Title: Eukaryotic translation initiation factor 3 subunit G (EIF3G), Homo sapiens [O75821] (entries 1 to 278 of 1113)

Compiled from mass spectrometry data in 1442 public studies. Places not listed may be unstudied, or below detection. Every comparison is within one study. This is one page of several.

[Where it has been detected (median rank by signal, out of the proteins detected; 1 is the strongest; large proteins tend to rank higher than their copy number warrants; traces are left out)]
  MUTZ-3 cells — rank 83 of 4200 (1 study)
  CHME3 cells — rank 170 of 3800 (1 study)
  SK-MEL-2 cells — rank 280 of 6600 (1 study)
  BT40 cells — rank 250 of 4600 (1 study)
  293T cells (Homo sapiens with Severe acute respiratory syndrome coronavirus 2) — rank 330 of 7600 (1 study)
  HEK293 Flp-In cells — rank 360 of 8400 (1 study)
  MFM223 and MDA-MB-231 cells — rank 340 of 6900 (1 study)
  SK-MEL-147 cells — rank 370 of 8000 (1 study)
  lymphoma cell lines — rank 420 of 9100 (1 study)
  OVCAR-3 cells — rank 380 of 7300 (3 studies, 340 to 1700)
  UT-7 cells — rank 340 of 5900 (1 study)
  BLM cells — rank 390 of 7700 (1 study)
  HMy2.C1R cells — rank 400 of 7700 (1 study)
  colon cancer cells — rank 360 of 6100 (1 study)
  SK-MEL-239 cells — rank 320 of 4700 (1 study)
  MV4-11 cells — rank 390 of 6300 (6 studies, 210 to 1600)
  Flp-In 293 cells — rank 430 of 7700 (1 study)
  SCC61 cells — rank 280 of 3300 (1 study)
  hematopoietic stem cells — rank 300 of 3500 (1 study)
  KYSE-270 cells — rank 460 of 8300 (1 study)
  NT2 cells — rank 400 of 6100 (2 studies, 360 to 430)
  OVCAR-8 cells — rank 400 of 6000 (3 studies, 150 to 420)
  cholangiocytes — rank 450 of 7500 (1 study)
  GSC456 glioblastoma stem cells — rank 440 of 7000 (1 study)
  JJN-3 cells — rank 480 of 8400 (1 study)
  SCC13 cells — rank 350 of 4400 (1 study)
  NCI-H1975 cells — rank 390 of 5500 (2 studies, 250 to 540)
  IMR-90 cells — rank 470 of 7500 (1 study)
  HEK293A cells — rank 360 of 4400 (1 study)
  NCI-H1568 cells — rank 470 of 7200 (1 study)
  EOL-1 cells — rank 430 of 5900 (1 study)
  iPSC-derived astrocytes (Homo sapiens with JC polyomavirus) — rank 490 of 7600 (1 study)
  B cells — rank 300 of 2900 (3 studies, 270 to 1300)
  MCF7-TR cells — rank 200 of 1300 (1 study)
  imBMEP-A cells — rank 330 of 3500 (1 study)
  LNCaP AI cells — rank 470 of 6700 (1 study)
  T-ALL cells — rank 400 of 4800 (2 studies, 320 to 470)
  H1299 cells — rank 490 of 7300 (3 studies, 300 to 580)
  1321N1 cells — rank 600 of 11000 (1 study)
  T-REx-293 cells — rank 490 of 7100 (2 studies, 380 to 600)
  OCI-AML5 cells — rank 450 of 5900 (1 study)
  HLE-B3 cells — rank 400 of 4600 (1 study)
  COR-L24 cells — rank 550 of 8500 (1 study)
  LPS141 cells — rank 490 of 6600 (1 study)
  iPSC-derived cardioids — rank 410 of 4600 (1 study)
  HT-1080 cells — rank 430 of 5000 (5 studies, 280 to 3400)
  EA.hy926 cells — rank 540 of 7900 (2 studies)
  JSQ-3 cells — rank 350 of 3300 (1 study)
  OCI-AML2 cells — rank 440 of 5200 (2 studies, 310 to 580)
  NT2-D1 cells — rank 430 of 4800 (1 study)
  A1847 cells — rank 410 of 4400 (1 study)
  trophectoderm-like cells — rank 580 of 8600 (1 study)
  HAP1 cells — rank 520 of 7000 (12 studies, middle half 480 to 590)
  colorectal cancer organoids — rank 500 of 6200 (3 studies, 310 to 1300)
  JeKo-1 cells — rank 470 of 5500 (1 study)
  1BR3-hTERT cells — rank 550 of 7400 (1 study)
  NB1 cells — rank 580 of 8300 (2 studies, 460 to 700)
  OV81.2 cells — rank 540 of 7200 (1 study)
  BE(2)-C cells — rank 470 of 5400 (2 studies, 440 to 510)
  H4 cells — rank 470 of 5100 (1 study)
  HEK293 cells — rank 480 of 5400 (53 studies, middle half 360 to 680)
  KM12C cells — rank 540 of 6800 (1 study)
  OECM-1 cells — rank 540 of 6700 (1 study)
  MDA-MB-468 cells — rank 490 of 5600 (5 studies, 340 to 1600)
  SW1463 cells — rank 610 of 8600 (1 study)
  NLF cells — rank 400 of 3600 (1 study)
  articular chondrocytes — rank 560 of 7200 (1 study)
  pluripotent stem cells — rank 500 of 5600 (1 study)
  HUVEC-CS cells — rank 510 of 5900 (1 study)
  H1688 cells — rank 310 of 2200 (1 study)
  NCI-H929 cells — rank 610 of 8500 (1 study)
  Huh7 cells (Homo sapiens with Severe acute respiratory syndrome coronavirus 2) — rank 510 of 5900 (2 studies, 480 to 540)
  mammary epithelial and breast cancer cell lines — rank 440 of 4300 (1 study)
  SU-DIPGXIII cells — rank 340 of 2600 (1 study)
  K562 cells — rank 520 of 5900 (23 studies, middle half 430 to 590)
  SU.86.86 cells — rank 600 of 7900 (1 study)
  PL-21 cells — rank 510 of 5700 (1 study)
  KG-1a cells — rank 520 of 6000 (1 study)
  A375R cells — rank 510 of 5600 (1 study)
  AC16 cells — rank 550 of 6500 (2 studies, 420 to 670)
  PLB-985 cells — rank 520 of 5900 (1 study)
  SW480 cells — rank 550 of 6500 (9 studies, middle half 490 to 620)
  TIG-3 cells — rank 560 of 6700 (1 study)
  HFFF-TERT fibroblasts (Homo sapiens with Human betaherpesvirus 5) — rank 580 of 7000 (2 studies, 460 to 690)
  LS180 cells — rank 720 of 11000 (1 study)
  RKO cells — rank 510 of 5200 (9 studies, middle half 440 to 530)
  HEL cells — rank 520 of 5500 (1 study)
  placenta barrier model — rank 590 of 7000 (1 study)
  Flp-In T-REx 293 cells — rank 640 of 8300 (1 study)
  TT cells — rank 630 of 8100 (1 study)
  neural stem cells — rank 650 of 8400 (2 studies, 530 to 760)
  OCI-Ly1 cells — rank 630 of 7900 (1 study)
  A431 cells — rank 560 of 6200 (4 studies, 330 to 1200)
  A549-ACE2 cells — rank 540 of 5700 (3 studies, 480 to 840)
  KM12SM cells — rank 590 of 6700 (1 study)
  KM12 cells — rank 540 of 5500 (2 studies, 310 to 770)
  A549-ACE2 cells (Homo sapiens with Severe acute respiratory syndrome-related coronavirus) — rank 560 of 5700 (1 study)
  leukemic stem/progenitor cells — rank 650 of 7800 (1 study)
  U937 cells — rank 540 of 5400 (6 studies, 380 to 760)
  oral squamous cell carcinoma — rank 500 of 4600 (1 study)
  SNU-387 cells — rank 590 of 6300 (2 studies, 510 to 660)
  Kasumi-1 cells — rank 500 of 4500 (3 studies, 290 to 600)
  Ewing sarcoma cells — rank 630 of 7300 (1 study)
  TEX cells — rank 610 of 6800 (1 study)
  MM6 cells — rank 570 of 5900 (1 study)
  DAOY cells — rank 580 of 5900 (2 studies, 430 to 720)
  MOLM-13 cells — rank 520 of 4800 (4 studies, 190 to 620)
  neuroblastoma cells — rank 390 of 2700 (2 studies, 300 to 490)
  exocrine pancreas — rank 580 of 5800 (2 studies, 570 to 580)
  LS174T cells — rank 520 of 4700 (2 studies, 300 to 750)
  SET-2 cells — rank 580 of 5900 (1 study)
  KG-1 cells — rank 590 of 6000 (1 study)
  SIG-M5 cells — rank 590 of 5800 (1 study)
  U-87 MG cells — rank 660 of 7400 (3 studies, 500 to 1600)
  SKM-1 cells — rank 600 of 6000 (1 study)
  LP-1 cells — rank 700 of 8100 (1 study)
  SNU-C5 cells (Homo sapiens with Escherichia coli) — rank 740 of 9100 (1 study)
  HGEK-16 gingival keratinocytes (Homo sapiens with Aggregatibacter aphrophilus with Aggregatibacter actinomycetemcomitans) — rank 450 of 3300 (1 study)
  A375 cells — rank 580 of 5600 (16 studies, middle half 460 to 650)
  293T cells — rank 570 of 5400 (2 studies, 330 to 810)
  SNU-C5 cells — rank 690 of 8000 (1 study)
  ERα-CALUX cells — rank 540 of 4700 (1 study)
  PC-3 and PC-3M cells — rank 400 of 2600 (1 study)
  SQ20B cells — rank 440 of 3200 (1 study)
  SD-1 cells — rank 590 of 5700 (1 study)
  giant cell tumor of bone cells — rank 660 of 7000 (1 study)
  A673 cells — rank 610 of 5900 (2 studies, 470 to 760)
  Panc-1 cells — rank 600 of 5600 (8 studies, middle half 540 to 690)
  NCH82 cells — rank 410 of 2600 (1 study)
  HEK293T cells — rank 550 of 4700 (50 studies, middle half 440 to 640)
  A549-ACE2 cells (Homo sapiens with Severe acute respiratory syndrome coronavirus 2) — rank 600 of 5700 (3 studies, 500 to 820)
  JHOC-5 cells — rank 670 of 6900 (2 studies, 470 to 860)
  Mono-Mac-6 cells — rank 620 of 6000 (1 study)
  urothelial cells — rank 700 of 7500 (1 study)
  U251 cells — rank 600 of 5400 (3 studies, 420 to 650)
  A2780 cells — rank 630 of 6100 (4 studies, 380 to 740)
  WM239A cells — rank 690 of 7200 (1 study)
  pancreatic cancer cells — rank 640 of 6300 (3 studies, 110 to 1500)
  mobilized peripheral blood CD34+ cells — rank 740 of 8300 (1 study)
  OVSAHO cells — rank 570 of 5000 (1 study)
  HEL92.1.7 cells — rank 620 of 5800 (1 study)
  SK-N-SH cells (Homo sapiens with Severe acute respiratory syndrome coronavirus 2) — rank 560 of 4600 (1 study)
  OMM2.5 cells — rank 480 of 3400 (1 study)
  renal proximal tubular epithelial cells (Homo sapiens with BK polyomavirus) — rank 720 of 7500 (1 study)
  ABC-1 cells — rank 480 of 3300 (1 study)
  urothelial cells (Homo sapiens with BK polyomavirus) — rank 720 of 7500 (1 study)
  ES-2 cells — rank 580 of 4800 (1 study)
  glioma stem cells — rank 700 of 7000 (3 studies, 250 to 1000)
  Huh7 cells — rank 690 of 6900 (13 studies, middle half 530 to 720)
  renal proximal tubular epithelial cells — rank 730 of 7500 (1 study)
  Ramos cells — rank 560 of 4500 (5 studies, 450 to 740)
  gastric cancer cell lines — rank 730 of 7500 (1 study)
  HFFF-TERT fibroblasts — rank 700 of 6900 (2 studies, 560 to 840)
  OPM-2 cells — rank 760 of 8100 (1 study)
  NBL-S cells — rank 530 of 3900 (1 study)
  Panc 10.05 cells — rank 630 of 5500 (1 study)
  HL-60 cells — rank 580 of 4600 (6 studies, 370 to 860)
  KM12L4a cells — rank 640 of 5600 (1 study)
  HFFF-TERT fibroblasts (Homo sapiens with Vaccinia virus) — rank 710 of 6900 (2 studies, 520 to 900)
  telencephalic organoids — rank 660 of 5900 (1 study)
  cultured cancer cells — rank 790 of 8300 (1 study)
  induced pluripotent stem cells — rank 720 of 7000 (20 studies, middle half 570 to 820)
  lentoid bodies — rank 800 of 8700 (1 study)
  NCI-H2030 cells — rank 650 of 5600 (2 studies, 490 to 810)
  Huh7 xenograft tumor (Homo sapiens with Mus musculus) — rank 580 of 4400 (1 study)
  WPMY-1 cells — rank 480 of 3100 (1 study)
  PSN1 cells — rank 820 of 8900 (1 study)
  SeAx cells — rank 510 of 3500 (1 study)
  H1792 cells — rank 470 of 2900 (1 study)
  SK-MEL-28 cells — rank 730 of 7000 (2 studies, 490 to 970)
  HGEK-16 gingival keratinocytes — rank 480 of 3100 (1 study)
  HCT116 cells — rank 630 of 5100 (34 studies, middle half 470 to 760)
  cultured breast cell line — rank 740 of 6900 (1 study)
  hCMEC/D3 cells — rank 660 of 5500 (2 studies, 320 to 1000)
  SH-SY5Y cells — rank 750 of 7100 (16 studies, middle half 500 to 920)
  hTERT RPE-1 cells — rank 760 of 7100 (3 studies, 680 to 1400)
  HGEK-16 gingival keratinocytes (Homo sapiens with Aggregatibacter aphrophilus) — rank 520 of 3300 (1 study)
  SW1990 cells — rank 760 of 7000 (1 study)
  cancer cell lines — rank 750 of 6900 (2 studies, 650 to 850)
  metastatic pancreatic ductal adenocarcinoma tumor — rank 760 of 7000 (1 study)
  Huh7 cells (Homo sapiens with SARS coronavirus) — rank 730 of 6500 (1 study)
  451Lu cells — rank 580 of 4000 (1 study)
  LS1034 cells — rank 820 of 7900 (1 study)
  bone marrow plasma cells — rank 650 of 4900 (2 studies, 530 to 760)
  SKOV3-IP1 cells — rank 730 of 6300 (1 study)
  SUM159PT cells — rank 690 of 5600 (6 studies, 410 to 2400)
  HD-MB03 cells — rank 610 of 4300 (2 studies, 420 to 800)
  Jurkat cells — rank 690 of 5600 (19 studies, middle half 530 to 920)
  pericytes (Homo sapiens with Human immunodeficiency virus 1 with Severe acute respiratory syndrome coronavirus 2) — rank 750 of 6500 (1 study)
  HK-2 cells (Homo sapiens with Severe acute respiratory syndrome coronavirus 2) — rank 610 of 4300 (1 study)
  PC-3 cells — rank 710 of 5800 (10 studies, middle half 490 to 1000)
  SW480 and SW620 cells — rank 560 of 3700 (1 study)
  SGBS preadipocytes — rank 470 of 2600 (1 study)
  RC-K8 cells — rank 830 of 7800 (1 study)
  LUHMES cells — rank 640 of 4700 (2 studies, 580 to 710)
  tumor — rank 740 of 6200 (1 study)
  T cells — rank 580 of 3700 (7 studies, 290 to 1000)
  HGEK-16 gingival keratinocytes (Homo sapiens with Aggregatibacter actinomycetemcomitans) — rank 540 of 3300 (1 study)
  H226 cells — rank 530 of 3100 (1 study)
  DKFZ-BT40 cells — rank 710 of 5600 (1 study)
  pericytes (Homo sapiens with Severe acute respiratory syndrome coronavirus 2) — rank 760 of 6500 (1 study)
  OE33 cells — rank 640 of 4600 (2 studies, 630 to 650)
  HepAD38 cells — rank 630 of 4400 (1 study)
  A549 cells (Homo sapiens with Influenza A virus) — rank 800 of 7100 (4 studies, 230 to 1100)
  OCI-AML3 cells — rank 620 of 4300 (3 studies, 420 to 700)
  CD4+ CAR-T cells — rank 680 of 5100 (1 study)
  LNCaP cells — rank 670 of 5000 (8 studies, middle half 620 to 800)
  AC16 cells (Homo sapiens with Severe acute respiratory syndrome coronavirus 2) — rank 630 of 4400 (1 study)
  RD cells (Homo sapiens with Enterovirus A71) — rank 480 of 2600 (1 study)
  iPSC-derived cardiomyocyte differentiation culture — rank 630 of 4400 (1 study)
  hTERT-BJ-5ta fibroblasts — rank 460 of 2300 (1 study)
  ChiPS4 cells — rank 600 of 3900 (1 study)
  SW620 cells — rank 680 of 5000 (6 studies, 370 to 1100)
  MelJuSo cells — rank 680 of 5000 (2 studies, 670 to 700)
  dermal lymphatic endothelial cells — rank 660 of 4600 (1 study)
  A549 cells — rank 760 of 6200 (31 studies, middle half 540 to 1000)
  MDA-MB-231 cells — rank 630 of 4300 (38 studies, middle half 540 to 830)
  iPSC-derived neural stem cells (Homo sapiens with Zika virus) — rank 370 of 1500 (1 study)
  GP2d cells — rank 760 of 6200 (1 study)
  U1 cells (Homo sapiens with Human immunodeficiency virus 1) — rank 780 of 6400 (1 study)
  luminal progenitor cells — rank 740 of 5800 (1 study)
  DU145 cells — rank 760 of 6200 (2 studies, 660 to 870)
  THP-1 cells — rank 640 of 4400 (19 studies, middle half 540 to 820)
  bone marrow stromal stem cells — rank 590 of 3700 (1 study)
  iPSC-derived endothelial cells — rank 800 of 6700 (1 study)
  HaCaT cells (Homo sapiens with Human alphaherpesvirus 1) — rank 740 of 5800 (1 study)
  RS4;11 cells — rank 750 of 5800 (1 study)
  SK-BR-3 cells — rank 730 of 5600 (3 studies, 470 to 2500)
  kidney tubular epithelial cells — rank 940 of 9200 (1 study)
  naive B cells — rank 560 of 3300 (2 studies, 340 to 790)
  Huh1 cells — rank 750 of 5900 (2 studies, 440 to 1100)
  umbilical vein endothelial cells — rank 630 of 4100 (6 studies, 580 to 740)
  pancreatic neuroendocrine neoplasm — rank 820 of 7000 (1 study)
  lung adenocarcinoma cells — rank 830 of 7100 (2 studies, 710 to 960)
  SK-N-BE(2) cells (Homo sapiens with Human alphaherpesvirus 3) — rank 740 of 5600 (1 study)
  skin-derived mast cells — rank 630 of 4100 (1 study)
  BJ-5ta cells — rank 800 of 6400 (1 study)
  NIH:OVCAR-3 cells — rank 700 of 4900 (1 study)
  H4 neuroglioma cells — rank 580 of 3500 (1 study)
  Hs 578T cells — rank 750 of 5600 (2 studies, 560 to 930)
  cancer-associated fibroblasts — rank 820 of 6700 (2 studies, 700 to 930)
  AML cells — rank 760 of 5800 (4 studies, 500 to 1100)
  osteosarcoma cells — rank 840 of 7100 (1 study)
  peripheral blood mononuclear cells — rank 770 of 5900 (5 studies, 310 to 1500)
  Ishikawa cells — rank 730 of 5400 (2 studies, 350 to 1100)
  brain endothelial cells — rank 920 of 8500 (1 study)
  RD cells — rank 890 of 7700 (2 studies, 670 to 1100)
  CD34+ hematopoietic stem/progenitor cells — rank 840 of 7000 (1 study)
  EGI-1 cells — rank 770 of 5800 (1 study)
  RCC4 cells — rank 810 of 6300 (1 study)
  naive pluripotent stem cells — rank 670 of 4300 (1 study)
  RMG-1 cells — rank 520 of 2500 (1 study)
  HMEC-1 cells — rank 590 of 3300 (1 study)
  Merkel cell carcinoma xenograft tumor (Homo sapiens with Mus musculus) — rank 1100 of 11000 (1 study)
  QBI-293 cells — rank 860 of 7000 (1 study)
  HUVEC — rank 800 of 6000 (7 studies, 320 to 1000)
  Calu-3 cells (Homo sapiens with Severe acute respiratory syndrome coronavirus 2) — rank 890 of 7400 (4 studies, 700 to 1100)
  pericytes — rank 830 of 6500 (1 study)
  SiHa cells (Homo sapiens with Human papillomavirus type 16) — rank 650 of 3900 (1 study)
  NCI-H23 cells — rank 760 of 5400 (2 studies, 370 to 1200)
  LM2 cells — rank 890 of 7400 (1 study)
  MCF7 and T47D cells — rank 890 of 7400 (1 study)
  UM-UC-3 cells — rank 670 of 4100 (2 studies, 630 to 710)
  22Rv1 cells — rank 740 of 5100 (9 studies, middle half 500 to 900)
  PANC-1 and stellate cell co-culture — rank 490 of 2200 (1 study)
  A-498 cells — rank 760 of 5300 (2 studies, 740 to 780)
  HEK293T cells (Homo sapiens with Severe acute respiratory syndrome coronavirus 2) — rank 750 of 5200 (1 study)
  skin organoid epidermis — rank 880 of 7100 (1 study)
  dermal microvascular endothelial cells — rank 850 of 6700 (2 studies, 460 to 1200)
  OE19 cells — rank 590 of 3200 (1 study)
  NALM-6 cells — rank 940 of 8100 (1 study)
  memory T cells — rank 780 of 5500 (1 study)
  RERF-LC-KJ cells — rank 600 of 3300 (1 study)
  MIA PaCa-2 cells — rank 750 of 5100 (13 studies, middle half 640 to 880)
  trophectoderm stem cells — rank 580 of 3000 (1 study)
  MEG-01 cells — rank 900 of 7300 (2 studies, 860 to 940)
  dental pulp stem cells — rank 700 of 4400 (1 study)
  H9 embryonic stem cells — rank 710 of 4600 (1 study)